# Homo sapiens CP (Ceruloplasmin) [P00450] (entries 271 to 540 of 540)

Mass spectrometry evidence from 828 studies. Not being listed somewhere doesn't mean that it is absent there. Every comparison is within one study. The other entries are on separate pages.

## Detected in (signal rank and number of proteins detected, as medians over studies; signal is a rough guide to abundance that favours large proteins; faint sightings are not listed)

  memory T cells | no. 2300 of 5500 (1 study)
  HCCLM3 cells | no. 2400 of 5800 (1 study)
  pancreatic cancer cells | no. 2000 of 4000 (1 study)
  granulosa cells | no. 2500 of 5700 (1 study)
  iPSC-derived astrocytes (Homo sapiens with JC polyomavirus) | no. 2800 of 7600 (1 study)
  placenta barrier model | no. 2700 of 7000 (1 study)
  Huh7 cells (Homo sapiens with MERS coronavirus) | no. 2800 of 6900 (1 study)
  dermal fibroblasts | no. 2500 of 5700 (2 studies, 1300 to 3800)
  induced regulatory T cells | no. 2000 of 3500 (1 study)
  perirhinal cortex | no. 2400 of 4900 (1 study)
  cortical organoids | no. 2400 of 4900 (2 studies, 2200 to 2600)
  jejunal enteroids | no. 2800 of 6700 (1 study)
  pancreatic islets | no. 2500 of 5200 (2 studies, 520 to 4500)
  temporal lobe | no. 2100 of 3800 (1 study)
  placental villi (Homo sapiens with Zika virus) | no. 2000 of 3200 (1 study)
  exocrine pancreas | no. 2700 of 5800 (2 studies, 2200 to 3200)
  occipital cortex | no. 2200 of 3800 (1 study)
  Huh1 cells | no. 2800 of 5900 (2 studies, 1100 to 4400)
  placental villi | no. 2100 of 3200 (1 study)
  substantia nigra | no. 2600 of 5000 (2 studies, 2000 to 3300)
  entorhinal cortex | no. 2600 of 4800 (1 study)
  Merkel cell carcinoma xenograft tumor (Homo sapiens with Mus musculus) | no. 3900 of 11000 (1 study)
  iPSC-derived cardiac cells | no. 3200 of 6800 (1 study)
  astrocytes (Homo sapiens with Human immunodeficiency virus 1 with Severe acute respiratory syndrome coronavirus 2) | no. 2900 of 5600 (1 study)
  HCC1937 cells | no. 2500 of 4100 (1 study)
  A549 cells | no. 3200 of 6500 (9 studies, middle half 2300 to 3600)
  3D bone model | no. 2300 of 3300 (1 study)
  jejunal enterocytes | no. 3200 of 6200 (1 study)
  AML cells | no. 3100 of 6000 (1 study)
  blood neutrophils | no. 2600 of 3800 (7 studies, 97 to 3000)
  astrocytes (Homo sapiens with Severe acute respiratory syndrome coronavirus 2) | no. 3100 of 5600 (1 study)
  Huh7 cells | no. 3900 of 8600 (4 studies, 2100 to 5800)
  synovial fibroblasts | no. 2800 of 4100 (2 studies, 1400 to 4100)
  NCI-H660 cells | no. 4200 of 9500 (1 study)
  RCC4 cells | no. 3700 of 6300 (1 study)
  MCF10A cells | no. 4100 of 7400 (3 studies, 1200 to 6200)
  astrocytes | no. 3600 of 5600 (1 study)
  bone marrow plasma cells | no. 3700 of 5900 (1 study)
  transplanted colon organoids | no. 4000 of 6700 (1 study)
  hepatic stellate cells | no. 3900 of 6400 (1 study)
  articular chondrocytes | no. 4200 of 7200 (1 study)
  colon organoids | no. 4300 of 7500 (1 study)
  OVCAR-3 cells | no. 4000 of 6000 (2 studies, 1400 to 6700)
  A549 cells (Homo sapiens with Influenza A virus) | no. 4900 of 8800 (2 studies, 4500 to 5300)
  mobilized peripheral blood CD34+ cells | no. 4800 of 8300 (1 study)
  PSN1 cells | no. 5100 of 8900 (1 study)
  MCF-7 cells | no. 4800 of 7800 (1 study)
  colon goblet cells | no. 4500 of 6800 (1 study)
  MDA-MB-468 cells | no. 5900 of 11000 (1 study)
  SK-MEL-28 cells | no. 6000 of 11000 (1 study)
  HCT116 cells | no. 6100 of 11000 (1 study)
  1321N1 cells | no. 7000 of 11000 (1 study)

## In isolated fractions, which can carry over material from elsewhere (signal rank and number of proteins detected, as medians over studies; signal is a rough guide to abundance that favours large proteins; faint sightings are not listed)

  amniotic fluid, depleted of abundant proteins (Homo sapiens with Human cytomegalovirus) | no. 2 of 960 (1 study)
  aqueous humor, depleted of abundant proteins | no. 3 of 530 (1 study)
  nasal epithelial cells, mucus | no. 9 of 4000 (1 study)
  synovial fluid, depleted of abundant proteins | no. 3 of 350 (1 study)
  iPSC-derived astrocytes, culture medium | no. 10 of 3100 (1 study)
  bronchial epithelial cells, mucus | no. 12 of 4000 (1 study)
  blood plasma, depleted of abundant proteins (Homo sapiens with Salmonella enterica) | no. 4 of 350 (1 study)
  blood, depleted of abundant proteins | no. 6 of 710 (1 study)
  bronchoalveolar lavage fluid, depleted of abundant proteins | no. 10 of 1200 (2 studies, 5 to 14)
  bronchial epithelial cells, apical secretome | no. 7 of 500 (1 study)
  MHCC97L cells, culture medium | no. 11 of 1100 (1 study)
  ascites, depleted of abundant proteins | no. 7 of 420 (1 study)
  vitreous humor, depleted of abundant proteins | no. 6 of 210 (1 study)
  blood plasma, depleted of abundant proteins | no. 9 of 460 (40 studies, middle half 5 to 21)
  cerebrospinal fluid, bead-enriched fraction | no. 13 of 880 (1 study)
  cerebrospinal fluid, depleted of abundant proteins | no. 12 of 730 (4 studies, 7 to 18)
  blood serum, depleted of abundant proteins | no. 10 of 410 (20 studies, middle half 6 to 19)
  blood plasma, extracellular vesicles (Homo sapiens with Leishmania infantum) | no. 12 of 300 (1 study)
  skin, cellular extract | no. 32 of 1500 (1 study)
  leukocyte- and platelet-rich fibrin, culture medium | no. 26 of 900 (1 study)
  cerebrospinal fluid, extracellular vesicles | no. 21 of 470 (3 studies, 2 to 54)
  blood serum, extracellular vesicles (Homo sapiens with Mycobacterium tuberculosis) | no. 20 of 390 (1 study)
  hemodialysis filter membrane eluate, eluate | no. 34 of 1000 (1 study)
  platelets, secretome | no. 59 of 1900 (1 study)
  MDA-MB-468 cells, culture medium | no. 67 of 2400 (1 study)
  ascites, soluble fraction | no. 27 of 380 (1 study)
  blood serum, extracellular vesicles | no. 36 of 580 (2 studies, 26 to 46)
  blood serum, pH 3 detergent phase fraction | no. 18 of 140 (1 study)
  ascites, extracellular vesicles | no. 66 of 1600 (2 studies, 45 to 87)
  blood serum, pH 3 aqueous phase fraction | no. 20 of 130 (1 study)
  cord blood plasma, depleted of abundant proteins | no. 22 of 140 (1 study)
  blood serum, pH 7 aqueous phase fraction | no. 26 of 170 (1 study)
  amniotic fluid, extracellular vesicles | no. 120 of 3400 (3 studies, 21 to 280)
  blood plasma, extracellular vesicles | no. 54 of 730 (15 studies, middle half 30 to 180)
  carotid atherosclerotic plaque, extracellular vesicles | no. 63 of 980 (2 studies, 48 to 78)
  appendix, lysosome-enriched fraction | no. 97 of 2100 (1 study)
  platelet-rich fibrin bioink secretome, secretome | no. 25 of 130 (1 study)
  aortic valve, extracellular vesicles | no. 66 of 900 (1 study)
  Huh7 cells, culture medium | no. 83 of 1400 (1 study)
  blood serum, pH 7 detergent phase fraction | no. 33 of 170 (1 study)
  pericardial fluid, depleted of abundant proteins | no. 50 of 380 (1 study)
  dermis, salt-extractable matrix | no. 65 of 640 (1 study)
  Wharton's jelly mesenchymal stem cells, culture medium | no. 29 of 120 (1 study)
  wound fluid, peptide fraction (<30 kDa filtrate) | no. 81 of 840 (1 study)
  HepaRG cells, culture medium | no. 46 of 260 (1 study)
  blood serum, pH 11 aqueous phase fraction | no. 39 of 180 (1 study)
  dental calculus, insoluble fraction (microbial community with Homo sapiens) | no. 52 of 290 (1 study)
  aorta, anion exchange late peak | no. 110 of 1200 (1 study)
  H2228 cells, culture medium | no. 120 of 1300 (1 study)
  T cells, extracellular vesicles | no. 75 of 560 (1 study)
  retina, RIPA buffer extract | no. 220 of 4600 (1 study)
  bone marrow, extracellular vesicles | no. 100 of 950 (1 study)
  retina, lysis buffer extract | no. 230 of 4400 (1 study)
  blood plasma, perchloric acid-soluble fraction | no. 93 of 660 (1 study)
  blood serum, pH 11 detergent phase fraction | no. 47 of 160 (1 study)
  aortic valve, core matrisome extract | no. 100 of 740 (1 study)
  placenta, culture medium | no. 88 of 490 (1 study)
  aorta, anion exchange early peak | no. 140 of 1200 (1 study)
  primary hepatocytes, culture medium | no. 120 of 870 (1 study)
  pancreatic cancer cell lines, culture medium | no. 170 of 1800 (1 study)
  breast adipose tissue, extracellular vesicles | no. 200 of 2300 (1 study)
  urine, extracellular vesicles | no. 140 of 960 (8 studies, middle half 110 to 160)
  saliva, extracellular vesicles | no. 140 of 900 (2 studies, 130 to 140)
  endometrial tumor, extracellular vesicles | no. 140 of 900 (1 study)
  HPDE cells, culture medium | no. 200 of 2000 (1 study)
  BxPC-3 cells, culture medium | no. 240 of 2600 (1 study)
  JEG-3 cells, extracellular vesicles | no. 190 of 1600 (1 study)
  mesenchymal stromal cells, extracellular vesicles | no. 220 of 2200 (1 study)
  PANC-1 cells, culture medium | no. 200 of 1600 (1 study)
  MDA-MB-231 cells, extracellular vesicles | no. 220 of 2000 (2 studies, 73 to 370)
  H3255 cells, culture medium | no. 150 of 840 (1 study)
  aorta, whole extract | no. 190 of 1200 (1 study)
  HBEC3-KT cells, culture medium | no. 110 of 460 (1 study)
  white matter, extracellular vesicles | no. 330 of 3500 (1 study)
  aorta, heparin cation exchange peak | no. 240 of 1900 (1 study)
  hippocampus, lysis buffer extract | no. 370 of 4300 (1 study)
  lung, soluble fraction | no. 270 of 2300 (1 study)
  iPSC-derived astrocytes, extracellular vesicles | no. 310 of 2700 (1 study)
  atherosclerotic plaque, culture medium | no. 130 of 470 (1 study)
  gastric mucus, mucus | no. 200 of 970 (1 study)
  AsPC-1 cells, culture medium | no. 250 of 1300 (1 study)
  liver, microsomes | no. 470 of 3800 (1 study)
  A549 cells, culture medium | no. 370 of 2300 (2 studies, 59 to 680)
  pancreatic ductal adenocarcinoma cells, secretome | no. 440 of 3100 (1 study)
  lung, insoluble fraction | no. 300 of 1400 (1 study)
  plasma cells, cell surface | no. 500 of 3500 (1 study)
  cingulate gyrus, sarkosyl-insoluble fraction | no. 280 of 1100 (1 study)
  Brodmann area 39 cortex, sarkosyl-insoluble fraction | no. 310 of 1200 (1 study)
  circulating angiogenic cells, culture medium | no. 330 of 1100 (1 study)
  pancreatic cancer cell lines, cell surface | no. 620 of 3600 (1 study)
  spinal cord, synaptoneurosomes | no. 790 of 5500 (1 study)
  LoVo cells, extracellular vesicles | no. 510 of 2000 (1 study)
  breast fibroblasts, extracellular vesicles | no. 540 of 1900 (1 study)
  liver, RIPA-soluble fraction | no. 630 of 2200 (1 study)
  hippocampus, RIPA buffer extract | no. 890 of 4200 (1 study)
  liver, low-speed pellet | no. 860 of 3600 (1 study)
  metastatic melanoma tissue, extracellular vesicles | no. 1500 of 6000 (1 study)
  angular gyrus, sarkosyl-insoluble fraction | no. 2100 of 7500 (1 study)

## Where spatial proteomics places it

  nucleus (UniProt gives secreted) | NCI-H1975 cells

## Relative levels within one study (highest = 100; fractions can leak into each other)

  kidney cancer cell lines 100, liver cancer cell lines 67, ovary cancer cell lines 48, upper aerodigestive tract cancer cell lines 39, down to biliary tract cancer cell lines 12
  HCC70 cells 100, HCC1569 cells 89, HCC1937 cells 23, HCC1954 cells 17, down to LCC2 cells 11
  Kasumi-10 cells 100, COG-LL-355h cells 79, ALL-PO cells 61, MN-60 cells 55, down to A3 cells 8
  adipocytes 100, white adipose tissue 65, stromal vascular fraction 49
  PLC/PRF/5 cells 100, HuH-1 cells 47, Hep3B cells 17, HepG2 cells 14, down to PH5CH hepatocytes 2
  PLC/PRF/5 cells 100, HuH-1 cells 48, Hep3B cells 17, HepG2 cells 14, down to PH5CH cells 2
  NCI-H1437 cells culture medium 100, NCI-H23 cells culture medium 2, NCI-H1975 cells culture medium 1
  KURAMOCHI cells 100, NIH:OVCAR-3 cells 27, JHOC-5 cells 25, IGROV1 cells 24, down to OVSAHO cells 15
  blood plasma 100, dermal interstitial fluid 55, red blood cells 1
  fractions of aorta: anion exchange late peak 100, anion exchange early peak 98, whole extract 43
  fractions of aorta: anion exchange late peak 100, whole extract 52, heparin cation exchange peak 40

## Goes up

  TGF-β1 (2 ng/ml, days 7-13) vs untreated, both at day 13, in primary human alveolar type 2 epithelial cells cultured in decellularized human lung slices (newly synthesized proteins): 5.6-fold (n=4)
  Crohn's disease affected area vs control, in ascending colon biopsies from pediatric patients: 1.9-fold (n=32)
  osteogenic induction for 14 days vs growth medium (day 0), control shRNA cells, in human ASC/TERT1 adipose-derived mesenchymal stem cells carrying a control shRNA vector: quantified only in shCtrl day 14 (n=3)
  SARS-CoV-2 infection vs mock, in primary human brain astrocytes cultured from healthy cortical tissue: 1.5-fold (n=3)
  HIV-1 and SARS-CoV-2 co-infection vs mock, in primary human brain astrocytes cultured from healthy cortical tissue: 1.8-fold (n=3)
  chronic granulomatous disease vs healthy, in purified blood neutrophil granulocytes from humans: 1.7-fold (n=5)
  3D culture vs 2D culture, in human C3A hepatocellular carcinoma cells: 5.1-fold (n=3)
  subarachnoid hemorrhage vs control, in cerebrospinal fluid from human patients: 1.9-fold (n=4)
  doxycycline-induced EWSR1-FLI1 knockdown vs untreated, in human CHLA-10 Ewing sarcoma cells with doxycycline-inducible EWSR1-FLI1 shRNA: 2.2-fold (n=3)
  embryoid body differentiation vs undifferentiated stem cells, in embryoid bodies differentiated from human H9 embryonic stem cells vs human H9 embryonic stem cells: 1.3-fold (n=3)
  eosinophilic esophagitis vs healthy control, in esophageal epithelial biopsies from adults: 1.6-fold (n=10)
  invasive carcinoma vs FOXJ1-negative epithelium, in laser-microdissected epithelial cells from human fallopian tube lesions and high-grade serous carcinoma: 2.7-fold (n=6)
  cerebral amyloid angiopathy vs non-demented controls (Braak 0-3), in frontal cortex tissue homogenates from human donors: 1.5-fold (n=5)
  differentiated glioma cells vs glioma stem-like cells, in conditioned medium of patient-derived human glioblastoma cell lines MGG4, MGG6 and MGG8: 170-fold (n=3)
  serum-free substitute vs fetal bovine serum at seeding, 1 week culture, in 3D spheroids of primary human hepatocytes: 3.2-fold (n=4)
  serum-free substitute vs fetal bovine serum at seeding, 2 weeks culture, in 3D spheroids of primary human hepatocytes: 3.2-fold (n=4)
  serum-free substitute vs fetal bovine serum at seeding, 3 weeks culture, in 3D spheroids of primary human hepatocytes: 3.6-fold (n=4)
  MG132 (from 2 h after infection) vs no MG132, in vaccinia virus infection at 12 h, in human HFFF-TERT fibroblasts: 1.4-fold (n=3)
  MVA infection (18 h) vs mock-infected, in human HFFF-TERT telomerase-immortalised foreskin fibroblasts: 3.5-fold (n=2)
  MVA infection with cytosine arabinoside (18 h) vs mock-infected, in human HFFF-TERT telomerase-immortalised foreskin fibroblasts: 3.4-fold (n=2)
  hydrogen peroxide (2 h, lysed 24 h later) vs untreated, in proliferative early-passage human IMR90 lung fibroblasts: 2.1-fold (n=3)
  aneurysm tissue without thrombus vs control aorta, in infrarenal abdominal aorta tissue from human adults: 2.8-fold (n=5)
  Crohn's disease vs healthy control, in intestinal biopsies (ileum or colon) from newly diagnosed, treatment-naive patients and healthy controls: 1.8-fold (n=67)
  apical-out suspension culture vs Matrigel culture, both in differentiation medium for 6 days, in human jejunal enteroids derived from adult stem cells: 1.6-fold (n=4)
  imatinib-resistant ImR vs parental K562, both drug-free, in human K562 chronic myeloid leukemia cells and their imatinib-resistant derivative ImR: 1.8-fold (n=4)
  BCL2 inhibitor (72 h) vs DMSO, in human high-grade serous ovarian cancer cells: 3.9-fold (n=3)
  acinar cell carcinoma vs normal, in formalin-fixed paraffin-embedded pancreas tissue from people: 1.8-fold (n=9)
  pancreatoblastoma vs normal, in formalin-fixed paraffin-embedded pancreas tissue from people: 2.9-fold (n=9)
  pancreatic ductal adenocarcinoma vs normal, in formalin-fixed paraffin-embedded pancreas tissue from people: 3.9-fold (n=9)
  day 3 vs day 0 of neuronal induction, 2D culture, in human ReNcell neural stem cells differentiated into neurons: 2.5-fold (n=2)
  day 8 vs day 0 of neuronal induction, 2D culture, in human ReNcell neural stem cells differentiated into neurons: 3.4-fold (n=2)
  day 8 vs day 0 of neuronal induction, 3D culture, in human ReNcell neural stem cells differentiated into neurons: 1.5-fold (n=2)
  hypoxia vs normoxia, both at pH 6.4, in human SW1222 colorectal cancer cells: 2.1-fold (n=3)
  early-onset Alzheimer's disease vs age-matched cognitively unimpaired younger controls, in post-mortem middle temporal lobe grey matter from human donors: 1.8-fold (n=11)
  late-onset Alzheimer's disease vs age-matched cognitively unimpaired older controls, in post-mortem middle temporal lobe grey matter from human donors: 1.7-fold (n=31)
  Sertoli cell only syndrome vs obstructive azoospermia with normal spermatogenesis, in formalin-fixed paraffin-embedded testis biopsies from men with azoospermia: 3.7-fold (n=9)
  CKD stage 3 vs healthy controls, in urine of adult people: 7-fold (n=6)
  CKD stage 5 vs healthy controls, in urine of adult people: 5.5-fold (n=6)
  Crohn's disease vs healthy controls, in urine of human adults: 1.9-fold (n=50)
  recipients 4 weeks after transplantation vs donors before transplantation, in urine of people in living kidney transplantation: 2.1-fold (n=23)
  reconditioning with whole blood vs decellularized, in tissue-engineered human veins: 3.6-fold (n=15)

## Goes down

  Entamoeba histolytica infection vs uninfected, in 3D intestinal tissue model of human colon: 2.5-fold (n=3)
  bleomycin (60 ug/mL, 72 h) vs DMSO control, in human A549 lung adenocarcinoma cells: 1.8-fold (n=5)
  cisplatin vs dimethylformamide vehicle, in human A549 lung carcinoma cells: 1.6-fold (n=5)
  SARS-CoV-2 infection (24 h) vs uninfected, in human A549-ACE2 cells: 1.5-fold (n=2)
  adrenocortical tumour vs normal adrenal tissue, in adrenal gland tissue from children: 2-fold (n=32)
  3 months after liposomal amphotericin B treatment vs active disease before treatment, in plasma-derived extracellular vesicles from patients with visceral leishmaniasis: 2.1-fold (n=3, technical repeats)
  7 days storage vs immediate processing, citrate tube, in large extracellular vesicles isolated from blood plasma of healthy adults: 9.2-fold (n=3)
  3 months postpartum vs third trimester of pregnancy, in serum from mothers in a mother-infant cohort: 1.7-fold (n=22)
  triple-negative breast tumor vs matched adjacent non-tumor tissue, in surgically resected breast tissue from patients with triple-negative breast cancer: 4-fold (n=9)
  hESC-macrophage engraftment vs no macrophages, day 3, in engineered cardiac microtissues from human embryonic stem cell-derived cardiomyocytes and fibroblasts: 1.7-fold (n=7)
  development group (neonates and infants) vs children and adults, in brain microvessels isolated from post-mortem human cortex: 4.1-fold (n=10)
  primary colorectal cancer tumour vs normal colon tissue, in formalin-fixed paraffin-embedded tissue from colorectal cancer patients: 1.8-fold (n=16)
  primary colorectal carcinoma vs normal adjacent mucosa, in colon tissue of patients with metastatic colorectal cancer: 2.9-fold (n=4)
  colorectal cancer tumor vs adjacent normal tissue, in colon tissue from colorectal cancer patients: 2-fold (n=45)
  colorectal adenocarcinoma vs matched benign colonic mucosa, in colorectal adenocarcinoma tissue of colorectal cancer patients vs colonic mucosa of colorectal cancer patients: 1.8-fold (n=15)
  PIM3 overexpression vs empty vector control, in stably transduced human cultured cells: 1.6-fold (n=3)
  Barrett's esophagus vs normal esophagus, in esophageal biopsies from humans: 2.3-fold (n=5)
  doxycycline-induced EWSR1-FLI1 knockdown vs untreated, in human EW-1 Ewing sarcoma cells with doxycycline-inducible EWSR1-FLI1 shRNA: 1.5-fold (n=3)
  TGFB1 (10 ng/mL, 48 h) vs untreated, in human HCCLM3 hepatocellular carcinoma cells: 1.7-fold (n=3)
  PNPLA3-I148M vs wild-type PNPLA3, in human Hep3B hepatoma cells with endogenous PNPLA3 (HiBiT-tagged): 1.3-fold (n=8)
  PNPLA3-I148M vs wild-type PNPLA3, both treated with oleic acid for 16 h, in human Hep3B hepatoma cells with endogenous PNPLA3 (HiBiT-tagged): 1.4-fold (n=8)
  1 µM tebufenpyrad (24 h) vs DMSO solvent control, in culture medium of differentiated human HepaRG cells: 2.9-fold (n=3)
  5 µM tebufenpyrad (24 h) vs DMSO solvent control, in culture medium of differentiated human HepaRG cells: 17-fold (n=3)
  10 µM tebufenpyrad (24 h) vs DMSO solvent control, in culture medium of differentiated human HepaRG cells: 50-fold (n=3)
  10 µM tebufenpyrad vs DMSO solvent control, 8 h, in culture medium of differentiated human HepaRG cells: 5-fold (n=3)
  10 µM tebufenpyrad vs DMSO solvent control, 24 h, in culture medium of differentiated human HepaRG cells: 10-fold (n=3)
  diclofenac plus interleukin-6 vs interleukin-6 alone, in human HepG2 hepatoma cells: 1.7-fold (n=3)
  SARS-CoV infection (24 h) vs mock, in human Huh7 hepatoma cells: 1.4-fold (n=3)
  5 uM alpha-amanitin (24 h) vs DMSO control, in secretome (conditioned medium) of human Huh-7 cells: 2.6-fold (n=2)
  Inflachromene (5 days) vs untreated, in proliferative early-passage human IMR90 lung fibroblasts: 8.2-fold (n=3)
  iPSC 201B7 vs parental dermal fibroblasts, in human induced pluripotent stem cells 201B7 vs human dermal fibroblasts HDF1388 in culture: quantified only in Fibroblasts (n=3)
  1000 nM PTN vs untreated, in human iPSC-derived microglia-like cells: 2-fold (n=4)
  lung adenocarcinoma vs matched adjacent normal lung, in surgically resected lung tissue from lung adenocarcinoma patients: 2-fold (n=22)
  lung tumor vs normal tumor-adjacent tissue, in lung tissue of non-small cell lung cancer patients: 1.6-fold (n=25)
  palbociclib (7 days) vs DMSO, in serum-free culture medium of human MDA-MB-231 breast cancer cells: 1.8-fold (n=3)
  formalin-fixed paraffin-embedded vs fresh frozen preservation, in WHO grade I meningioma tumour tissue from patients: 1.6-fold (n=8)
  SARS-CoV-2 infection (72 h) vs mock infection, in primary human nasal epithelial cells differentiated at air-liquid interface: 1.4-fold (n=6)
  IFN-γ (48 h) vs no IFN-γ, both with negative control siRNA, in human NCI-H1944 lung adenocarcinoma cells: 1.3-fold (n=3)
  12 h after enzymatic dissociation vs undissociated monolayer, in human induced pluripotent stem cell-derived retinal pigment epithelium monolayers: 1.4-fold (n=3)
  48 h after enzymatic dissociation vs undissociated monolayer, in human induced pluripotent stem cell-derived retinal pigment epithelium monolayers: 1.7-fold (n=3)
  psoriatic lesional skin vs healthy skin, in skin biopsies of human volunteers and psoriasis patients: 2.5-fold (n=5)
  abrocitinib 4 weeks vs before treatment, lesional skin, in skin tape strips from adults with moderate-to-severe atopic dermatitis, abrocitinib arm: 2.8-fold (n=11)
  two years after bariatric surgery vs before surgery, in urine of adults with obesity: 2.2-fold (n=16)

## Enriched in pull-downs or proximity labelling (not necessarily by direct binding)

  IL-23alpha co-IP vs empty vector, both UV-irradiated, in co-immunoprecipitates from transfected human cells: 4.6-fold (n=3)
  anti-IGF2BP3 pull-down with RNase wash vs control IgG, DMSO vehicle, in anti-IGF2BP3 or control IgG immunoprecipitates from human HCT116 cells: 22-fold (n=3)
  anti-CCT3 IP vs mock IgG IP, cytoplasmic fraction, in pull-downs from the cytoplasmic fraction of DSP-crosslinked human HEK293-F cells: quantified only in cytoplasm CCT3 (n=4)
  anti-CCT3 IP vs mock IgG IP, nuclear fraction, in pull-downs from the nuclear fraction of DSP-crosslinked human HEK293-F cells: quantified only in nucleus CCT3 (n=4)
  Ac4GalNAz-labelled pull-down vs vehicle (DMSO) pull-down, in streptavidin pull-downs of newly synthesized extracellular matrix proteins from human NCI-H358 lung carcinoma cells grown in decellularized rat lung scaffolds: quantified only in scaffold Ac4GalNAz (n=3)
  anti-ORF1p pull-down vs mouse IgG pull-down, in pull-downs from Krukenberg carcinoma tumor tissue (ovary) of a patient, second affinity capture set with RNasin: 2.6-fold (n=3)

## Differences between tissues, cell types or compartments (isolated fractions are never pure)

  primary adipocytes vs stromal vascular fraction, in Homo sapiens: 2.1-fold higher (n=7)
  anion exchange late peak vs protein extract, in guanidine-HCl extracts of thoracic aortic aneurysm tissue from patients: 1.9-fold higher (n=4)
  anion exchange early peak vs protein extract, in guanidine-HCl extracts of thoracic aortic aneurysm tissue from patients: 2.1-fold higher (n=3)
  EV-rich SEC fraction vs bulk protein SEC fraction, in Homo sapiens ascites: 8.6-fold lower (n=12)
  density fraction 4 (endo-lysosomal-enriched EVs) vs fraction 1 (plasma membrane-enriched EVs), in extracellular vesicles isolated by density gradient from postmortem brain tissue of individuals with Alzheimer's disease: 2.6-fold lower (n=8)
  density fraction 7 (mitochondria-enriched EVs) vs fraction 4 (endo-lysosomal-enriched EVs), in extracellular vesicles isolated by density gradient from postmortem brain tissue of individuals with Alzheimer's disease: 1.7-fold lower (n=8)
  density fraction 8 vs fraction 1, in extracellular vesicles isolated by density gradient from postmortem brain tissue of individuals with Alzheimer's disease: 4.4-fold lower (n=5)
  cerebrospinal fluid vs blood plasma, medulloblastoma patients, in Homo sapiens extracellular vesicles: 2.4-fold higher (n=3)
  fibroblastic foci vs IPF alveoli, in laser-capture microdissected formalin-fixed lung tissue from humans: 1.8-fold higher (n=12)
  hepatic stellate cells vs hepatocytes, in Homo sapiens: 54-fold lower (n=3)
  KURAMOCHI vs OVSAHO cells, in Homo sapiens: 6.5-fold higher (n=6)
  KURAMOCHI vs NIHOVCAR3 cells, in Homo sapiens: 3.6-fold higher (n=6)
  KURAMOCHI vs CAOV3 cells, in Homo sapiens: quantified only in KURAMOCHI (n=6)
  liver sinusoidal endothelial cells vs hepatocytes, in Homo sapiens: quantified only in Hepatocytes (n=3)
  stroma vs tumor epithelium, in Homo sapiens: 6.9-fold higher (n=15)
  red blood cells vs dermal interstitial fluid, in Homo sapiens: 120-fold lower (n=5)
  skull vs pelvis, in Homo sapiens: 1.8-fold higher (n=15)
  subacromial bursa vs supraspinatus tendon, in Homo sapiens: 2.3-fold lower (n=7)